## Mus musculus Complement C1q tumor necrosis factor-related protein 3 (C1qtnf3)

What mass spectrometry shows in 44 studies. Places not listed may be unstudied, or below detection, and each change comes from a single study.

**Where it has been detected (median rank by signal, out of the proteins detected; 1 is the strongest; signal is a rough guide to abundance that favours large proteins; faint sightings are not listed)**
  blood myeloid cells	no. 520 of 6000 (1 study)
  blood plasma	no. 260 of 760 (7 studies, 150 to 640)
  bone marrow stromal cells	no. 280 of 800 (1 study)
  ascites	no. 500 of 1500 (2 studies, 420 to 580)
  tenocytes	no. 1200 of 6200 (1 study)
  calvaria	no. 1100 of 4600 (1 study)
  cultured microglia	no. 1500 of 7000 (1 study)
  skin	no. 1100 of 2700 (3 studies, 780 to 1800)
  nucleus pulposus	no. 2200 of 4300 (1 study)
  primary myoblasts	no. 2800 of 6000 (1 study)
  cortico-hippocampal neurons	no. 2200 of 3800 (1 study)
  forepaw	no. 2200 of 3500 (1 study)
  bone marrow-derived macrophages	no. 3300 of 7200 (2 studies, 2900 to 3800)
  kidney	no. 3600 of 7400 (5 studies, 3000 to 7300)
  NIH-3T3 cells	no. 3100 of 4900 (1 study)
  thoracic aorta	no. 4000 of 7900 (1 study)
  forearm bone	no. 3600 of 6400 (1 study)
  pelvis	no. 3700 of 6100 (1 study)
  C2C12 cells	no. 4600 of 7200 (1 study)
  BV-2 cells	no. 4900 of 8100 (1 study)
  subcutaneous adipose tissue	no. 5400 of 8700 (1 study)
  brown adipose tissue	no. 5500 of 7900 (1 study)
  visceral adipose tissue	no. 6000 of 8700 (1 study)

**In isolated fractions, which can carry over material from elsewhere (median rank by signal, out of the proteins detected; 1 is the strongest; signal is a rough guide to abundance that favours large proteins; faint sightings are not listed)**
  C2C12 myotubes, culture medium	no. 100 of 1200 (1 study)
  pancreatic ductal adenocarcinoma cells, integrin adhesion complexes	no. 72 of 420 (1 study)
  C2C12 cells, extracellular vesicles	no. 110 of 540 (1 study)
  tail tendon, soluble fraction	no. 260 of 2600 (1 study)
  tail tendon, high salt/SDS extract	no. 210 of 1100 (1 study)
  RAW264.7 cells, phagosomes	no. 820 of 2800 (1 study)
  brain endothelial cells, extracellular vesicles	no. 1100 of 4900 (1 study)

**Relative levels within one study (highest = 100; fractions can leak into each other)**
  cultured microglia 100, BV-2 cells 8

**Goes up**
  insulin (10 nM, 6 h) vs untreated [conditioned serum-free medium of differentiated C2C12 myotubes]: 1.7x (n=5)
  ERK inhibitor (24 h) vs DMSO [primary myoblasts isolated from mouse gastrocnemius muscle and expanded in culture]: 41x (n=3)

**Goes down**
  1 µM angiotensin II vs control [small extracellular vesicles from mouse brain endothelial cells]: 1.7x (n=3)
  FOXK1 overexpression vs empty vector, both activated with CD3/CD28 for 48 h [primary CD4+ T cells from mice transduced with a Foxk1 vector vs primary CD4+ T cells from mice transduced with an empty vector]: 1.6x (n=4)
  CD3/CD28 activation for 24 h vs non-stimulated, empty vector [primary CD4+ T cells from mice transduced with an empty vector]: 1.7x (n=4)
  ischemia-reperfusion injury vs sham, both on control diet [kidney of male mice]: 2x (n=3)
  Erk1 R84H vs wild-type Erk1, day 3 [NIH3T3 mouse fibroblast stable clones expressing human Erk1]: 6.2x (n=3)
  day 3 vs day 1 after plating, Erk1 R84H [NIH3T3 mouse fibroblast stable clones expressing human Erk1]: 8.3x (n=3)
  imiquimod with vehicle gel vs vehicle gel only [back skin of adult mice]: 1.6x (n=6)

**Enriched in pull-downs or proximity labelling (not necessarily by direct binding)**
  Twinkle-K320E-APEX2 vs empty vector [APEX2 proximity-labelling streptavidin pull-downs from mouse C2C12 myoblasts]: quantified only in K320E-APEX2 (n=3)

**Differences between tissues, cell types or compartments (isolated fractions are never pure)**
  MoVes vs large EVs [extracellular vesicles from mouse 4T1 breast cancer cells]: quantified only in MoVes (n=3)